# Chlorocebus sabaeus Carbonyl reductase 3 (CBR3)

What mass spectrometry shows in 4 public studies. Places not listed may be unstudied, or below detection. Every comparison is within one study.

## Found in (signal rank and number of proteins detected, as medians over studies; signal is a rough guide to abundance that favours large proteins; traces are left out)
  Vero E6 cells (Chlorocebus sabaeus with Severe acute respiratory syndrome coronavirus 2); no. 630 of 1600 (3 studies, 400 to 3700)
  Vero E6 cells; no. 4000 of 6100 (1 study)
  COS-7 cells; no. 4900 of 7900 (1 study)